## CCAAT/enhancer-binding protein alpha (CEBPA), Homo sapiens [P49715]

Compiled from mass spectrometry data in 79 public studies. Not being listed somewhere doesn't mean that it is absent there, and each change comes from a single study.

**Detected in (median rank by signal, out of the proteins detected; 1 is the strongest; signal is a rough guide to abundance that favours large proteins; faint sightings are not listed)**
OCI cells [#1000 of 2900 (1 study)]
BeWo b30 cells [#1300 of 4000 (1 study)]
THP-1 cells [#1900 of 5600 (12 studies, middle half 1700 to 2300)]
Hep3B2.1-7 cells [#2100 of 6600 (1 study)]
U1 cells (Homo sapiens with Human immunodeficiency virus 1) [#2300 of 6400 (1 study)]
SKM-1 cells [#2300 of 6000 (1 study)]
MM6 cells [#2400 of 5900 (1 study)]
Mono-Mac-6 cells [#2400 of 6000 (1 study)]
Huh7 cells [#2800 of 7900 (6 studies, 340 to 3500)]
OCI-AML2 cells [#2300 of 5200 (2 studies, 2200 to 2500)]
VL-17A cells [#2600 of 6100 (1 study)]
microglia [#2900 of 7200 (1 study)]
U937 cells [#2600 of 5400 (6 studies, 2100 to 3400)]
blood neutrophils [#2500 of 5000 (1 study)]
THP-1 macrophages [#2700 of 5500 (2 studies, 2100 to 3300)]
Huh7 cells (Homo sapiens with SARS coronavirus) [#3000 of 6500 (1 study)]
THP-1 cells (Homo sapiens with Semliki Forest virus) [#2600 of 4900 (1 study)]
MV4-11 cells [#3000 of 6300 (4 studies, 2600 to 4400)]
OCI-AML3 cells [#2500 of 4300 (3 studies, 2500 to 2700)]
AML cells [#2900 of 5800 (2 studies, 2900 to 3000)]
HepG2 cells [#3400 of 7700 (4 studies, 3200 to 3800)]
Huh7 cells (Homo sapiens with MERS coronavirus) [#3300 of 6900 (1 study)]
SIG-M5 cells [#3100 of 5800 (1 study)]
PL-21 cells [#3100 of 5700 (1 study)]
leukemic stem/progenitor cells [#3600 of 7800 (1 study)]
PLB-985 cells [#3200 of 5900 (1 study)]
Huh7 cells (Homo sapiens with Severe acute respiratory syndrome coronavirus 2) [#3600 of 7600 (1 study)]
SNU-423 cells [#3400 of 6600 (1 study)]
peripheral blood leukocytes [#2800 of 4100 (1 study)]
EOL-1 cells [#3300 of 5900 (1 study)]
ML-2 cells [#3300 of 5800 (1 study)]
HL-60 cells [#3400 of 5800 (2 studies, 3100 to 3700)]
acute myeloid leukemia cells [#3000 of 4300 (1 study)]
NB4 cells [#3700 of 6000 (1 study)]
liver spheroids [#3700 of 5900 (1 study)]
cancer cell lines [#4300 of 7300 (1 study)]
Flp-In T-REx 293 cells [#4700 of 8300 (1 study)]
peripheral blood AML blasts [#3900 of 5500 (1 study)]
HEK293 cells [#4800 of 7900 (2 studies)]
colorectal cancer organoids [#4300 of 6200 (1 study)]
HaCaT cells [#5600 of 8100 (2 studies, 4400 to 6700)]
T-REx-293 cells [#6100 of 8900 (1 study)]
colorectal tumor [#6800 of 10000 (1 study)]

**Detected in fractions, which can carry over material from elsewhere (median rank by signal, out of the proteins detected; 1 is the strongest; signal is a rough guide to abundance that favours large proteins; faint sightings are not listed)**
HL-60 cells, nucleus [#200 of 1900 (1 study)]
BLaER1 cells, chromatin [#400 of 4800 (1 study)]

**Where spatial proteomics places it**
nucleus [liver, SGBS adipocytes]

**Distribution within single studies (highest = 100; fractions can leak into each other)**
liver cancer cell lines 100, haematopoietic and lymphoid cancer cell lines 23, upper aerodigestive tract cancer cell lines 19, large intestine cancer cell lines 17, down to skin cancer cell lines 7
T47D cells 100, MCF7 cells 80, BT-20 cells 58, HCC1419 cells 58, down to SUM149PT cells 42
MDA-MB-453 cells 100, HCC1599 cells 73, MDA-MB-468 cells 36, HCC1937 cells 33, down to BT-549 cells 23
THP-1 cells 100, MM1 cells 93, SKM-1 cells 90, MM6 cells 87, down to ME-1 cells 18
SEM cells 100, Kasumi-10 cells 73, ALL-PO cells 67, TMD5 cells 52, down to LC4-1 cells 10
Hep3B cells 100, Huh7 cells 97, HuH-1 cells 88, HepG2 cells 67, down to PLC/PRF/5 cells 22
Hep3B cells 100, Huh7 cells 97, HuH-1 cells 89, HepG2 cells 67, down to PLC/PRF/5 cells 22
NOMO-1 cells 100

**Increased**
embryoid body differentiation vs undifferentiated stem cells, in embryoid bodies differentiated from human HS980 embryonic stem cells vs human HS980 embryonic stem cells: 3.6× (n=3)
MG132 vs DMSO in complete medium, in human HEK293T cells: 1.6× (n=4)
MG132 vs DMSO in cysteine-free medium, in human HEK293T cells: 1.8× (n=4)
day 9 of differentiation vs day 0 iPSCs, in human Ff-I01 iPSCs differentiated into hepatocyte-like cells in 2D culture: 1.7× (n=3)
day 11 of differentiation vs day 0 iPSCs, in human Ff-I01 iPSCs differentiated into hepatocyte-like cells in 2D culture: 17× (n=3)
day 13 of differentiation vs day 0 iPSCs, in human Ff-I01 iPSCs differentiated into hepatocyte-like cells in 2D culture: 100× (n=3)
day 17 of differentiation vs day 0 iPSCs, in human Ff-I01 iPSCs differentiated into hepatocyte-like cells in 2D culture: 50× (n=2)
day 21 of differentiation vs day 0 iPSCs, in human Ff-I01 iPSCs differentiated into hepatocyte-like cells in 2D culture: 17× (n=3)
wild-type COX4I1 cDNA vs empty vector, in mitochondria isolated from COX4I1-knockout human MOLM-13 leukemia cells: 1.8× (n=3)
5 uM brequinar (24 h) vs DMSO, in human PaTu-8988T pancreatic cancer cells: 2.3× (n=3)
rosiglitazone vs DMSO (4 days), in in vitro differentiated human SGBS adipocytes: 2.2× (n=4)
10 µM TBBPA vs DMSO (4 days), in in vitro differentiated human SGBS adipocytes: 1.8× (n=4)
10 µM TBBPS vs DMSO (4 days), in in vitro differentiated human SGBS adipocytes: 2.1× (n=4)
10 µM TCBPA vs DMSO (4 days), in in vitro differentiated human SGBS adipocytes: 1.6× (n=4); this study has 4 more such comparisons

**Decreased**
6 h after induction vs uninduced, both DMSO vehicle, in chromatin fraction of human BLaER1 cells: 2.2× (n=3)
24 h after induction vs uninduced, both DMSO vehicle, in chromatin fraction of human BLaER1 cells: 3.4× (n=3)
COX6B1 knockout vs wild type, in human HEK293 cells: 1.7× (n=3)
14 days on 2D polystyrene vs day 0, in CD34-positive hematopoietic stem cells from mobilized peripheral blood of healthy donors, expanded in vitro: 1.9× (n=4)
14 days on 3D PDMS scaffolds vs day 0, in CD34-positive hematopoietic stem cells from mobilized peripheral blood of healthy donors, expanded in vitro: 2.1× (n=4)
PNPLA3-I148M vs wild-type PNPLA3, in human Hep3B hepatoma cells with endogenous PNPLA3 (HiBiT-tagged): 1.5× (n=8)
PNPLA3-I148M vs wild-type PNPLA3, both treated with oleic acid for 16 h, in human Hep3B hepatoma cells with endogenous PNPLA3 (HiBiT-tagged): 1.9× (n=8)
10 mM FAC with copper vs untreated, in human Huh7 hepatoma cells: 1.6× (n=4)
triciribine (24 h) vs DMSO (24 h), in human KASUMI-10 acute lymphoblastic leukemia cells: 1.8× (n=4)
diclofenac (6 h) vs untreated, in primary human hepatocytes in culture: 2.3× (n=3)
10 µM TBBPA vs DMSO (8 days), in in vitro differentiated human SGBS adipocytes: 3.7× (n=4)
acidic pH 6.4 vs pH 7.4, both in hypoxia, in human SW1222 colorectal cancer cells: 1.8× (n=3)
Semliki Forest virus infection vs mock, in human THP-1 cells: 2.1× (n=4)
PMA-differentiated M0 macrophages vs undifferentiated THP-1 monocytes, in PMA-differentiated human THP-1 macrophages vs human THP-1 cells: 3.2× (n=3)
prostratin vs untreated, in human U1 promonocytic cells latently infected with HIV-1: 1.7× (n=3)
DON plus prostratin vs untreated, in human U1 promonocytic cells latently infected with HIV-1: 1.6× (n=3)
temozolomide for 6 days vs untreated, in human U251 glioblastoma cells under continuous temozolomide treatment: 3.8× (n=5)
100 mM ethanol for 48 h vs untreated, in human VL-17A cells (HepG2 derivative overexpressing alcohol dehydrogenase and CYP2E1): 6.4× (n=5)

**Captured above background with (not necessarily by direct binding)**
modified AMANZI A RNA pull-down vs sense control RNA pull-down, in RNA pull-downs from nuclear extract of human cultured cells: 2.3× (n=3)
unmodified AMANZI A RNA pull-down vs sense control RNA pull-down, in RNA pull-downs from nuclear extract of human cultured cells: 2.1× (n=3)
CEBPA ChIP-SICAP vs IgG control, in ChIP-SICAP chromatin pull-downs from human MOLM-1 cells: quantified only in CEBPA bait (n=2)
C/EBPα p42-BirA vs BirA alone, in neutravidin pull-downs of biotinylated proteins from human NB4 cells expressing BirA ligase: 1400× (n=8)
C/EBPα p30-BirA vs BirA alone, in neutravidin pull-downs of biotinylated proteins from human NB4 cells expressing BirA ligase: 1300× (n=4)
H3K9me3-targeted ProtA-Turbo vs IgG-targeted control, in streptavidin pull-downs after antibody-targeted ProtA-Turbo biotinylation in human U937 cells: 3.5× (n=3)

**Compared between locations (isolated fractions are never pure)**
HepG2 cells vs PH5CH hepatocytes, in Homo sapiens: quantified only in HepG2 (n=3)

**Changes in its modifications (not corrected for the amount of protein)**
S21 phosphorylation (P49715): glucagon vs vehicle, in human hepatocellular carcinoma cells, phosphopeptide-enriched: quantified only in glucagon (n=4)